Homo sapiens C16orf54 Transmembrane protein C16orf54

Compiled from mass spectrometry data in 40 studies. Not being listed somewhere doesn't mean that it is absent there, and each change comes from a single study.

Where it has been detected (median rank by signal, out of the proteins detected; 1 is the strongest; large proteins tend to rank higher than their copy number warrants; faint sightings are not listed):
• pelvis  rank 2200 of 5400 (1 study)
• vertebra  rank 2400 of 5700 (1 study)
• blood neutrophils  rank 2200 of 3800 (5 studies, 930 to 2700)
• neutrophils  rank 2100 of 3200 (1 study)
• leukemic stem/progenitor cells  rank 3500 of 7800 (1 study)
• monocytes  rank 2600 of 3900 (1 study)
• CD8+ CAR-T cells  rank 3300 of 6400 (1 study)
• CD4+ T cells  rank 3800 of 7700 (2 studies, 2800 to 4800)
• MV4-11 cells  rank 3800 of 7000 (4 studies, 1900 to 4700)
• THP-1 cells  rank 3500 of 5800 (2 studies, 2100 to 4900)
• CD4+CCR6+ T cells  rank 3300 of 5000 (1 study)
• skull  rank 3400 of 5100 (1 study)
• T cells  rank 3600 of 5400 (1 study)
• naive T cells  rank 3600 of 5400 (1 study)
• memory T cells  rank 3700 of 5500 (1 study)
• HMy2.C1R cells  rank 4400 of 7700 (1 study)
• mobilized peripheral blood CD34+ cells  rank 4800 of 8300 (1 study)
• NCI-H929 cells  rank 5400 of 8500 (1 study)

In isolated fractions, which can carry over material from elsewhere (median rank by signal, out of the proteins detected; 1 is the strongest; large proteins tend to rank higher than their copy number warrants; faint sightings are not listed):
• A3.01 cells, extracellular vesicles  rank 49 of 770 (1 study)
• natural killer cells, extracellular vesicles  rank 77 of 700 (1 study)
• regulatory T cells, extracellular vesicles  rank 92 of 840 (1 study)
• CD8+ T cells, extracellular vesicles  rank 99 of 580 (1 study)
• MM.1S cells, cell surface  rank 250 of 2900 (1 study)
• CD4+ T cells, extracellular vesicles  rank 150 of 1000 (1 study)
• MOLM-14 cells, extracellular vesicles  rank 510 of 2800 (1 study)
• PLB-985 cells, extracellular vesicles (Homo sapiens with Aspergillus fumigatus)  rank 400 of 1500 (1 study)
• PLB-985 cells, extracellular vesicles  rank 400 of 1400 (1 study)
• AMO-1 cells, cell surface  rank 620 of 2800 (2 studies, 610 to 630)
• plasma cells, cell surface  rank 720 of 3500 (1 study)
• ARH-77 cells, cell surface  rank 640 of 2500 (1 study)

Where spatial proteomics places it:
• plasma membrane  THP-1 cells

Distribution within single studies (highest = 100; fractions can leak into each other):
• TOM-1 cells cell surface 100, SEM cells cell surface 69, EBV B lymphoblastoid cells cell surface 66, KOPN-8 cells cell surface 59, down to REH cells cell surface 43
• COG-LL-317 cells 100, P12-ICHIKAWA cells 91, TALL-104 cells 83, CCRF-CEM cells 72, down to HPB-ALL cells 18

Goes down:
• 24 h after BCR stimulation vs before stimulation, in primary chronic lymphocytic leukemia B cells from peripheral blood of patients, cultured ex vivo: 1.8-fold (n=6)
• 48 h after BCR stimulation vs before stimulation, in primary chronic lymphocytic leukemia B cells from peripheral blood of patients, cultured ex vivo: 2.2-fold (n=6)
• 96 h after BCR stimulation vs before stimulation, in primary chronic lymphocytic leukemia B cells from peripheral blood of patients, cultured ex vivo: 3.3-fold (n=6)
• venetoclax-azacitidine resistant subline vs parental, in human HL-60 acute myeloid leukemia cells: 2.7-fold (n=4)
• 100 nM crenolanib vs DMSO control, in extracellular vesicles secreted by human MOLM-14 acute myeloid leukemia cells: 1.7-fold (n=3)
• 10 nM crenolanib plus 50 nM HPI-1 vs DMSO control, in extracellular vesicles secreted by human MOLM-14 acute myeloid leukemia cells: 1.5-fold (n=3)

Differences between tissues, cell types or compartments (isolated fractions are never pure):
• membrane/organelle fraction vs cytosol, resting cells, in Homo sapiens CD4+ T cells: 2.4-fold higher (n=3)
• 100,000 g pellet vs 10,000 g pellet, in extracellular vesicles from conditioned medium of human Jurkat cells: 5-fold higher (n=3)

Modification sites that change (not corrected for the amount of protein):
• S194 phosphorylation (Q6UWD8): CRP-XL (10 µg/ml, 5 min) vs resting, in washed blood platelets from healthy adult volunteers: 1.7-fold higher (n=5)
• T116 phosphorylation (Q6UWD8): SCF (8 min) vs untreated, in human skin-derived mast cells cultured from skin: 1.6-fold lower (n=3)
• T116 phosphorylation (Q6UWD8): SCF (30 min) vs untreated, in human skin-derived mast cells cultured from skin: 1.6-fold lower (n=3)
• T116 phosphorylation (Q6UWD8): SCF (8 min) vs untreated, in human skin-derived mast cells cultured from foreskin tissue: 1.6-fold lower (n=3)
• T116 phosphorylation (Q6UWD8): SCF (30 min) vs untreated, in human skin-derived mast cells cultured from foreskin tissue: 1.6-fold lower (n=3)
• T220 phosphorylation (Q6UWD8): prostaglandin E2 vs untreated, in human primary CD8+ T cells: 2.2-fold higher (n=5)
• T71 phosphorylation (Q6UWD8): SCF (8 min) vs untreated, in human skin-derived mast cells cultured from skin: 2.6-fold higher (n=3)
• T71 phosphorylation (Q6UWD8): SCF (30 min) vs untreated, in human skin-derived mast cells cultured from skin: 1.9-fold higher (n=3)
• T71 phosphorylation (Q6UWD8): SCF (8 min) vs untreated, in human skin-derived mast cells cultured from foreskin tissue: 2.6-fold higher (n=3)
• T71 phosphorylation (Q6UWD8): SCF (30 min) vs untreated, in human skin-derived mast cells cultured from foreskin tissue: 1.9-fold higher (n=3)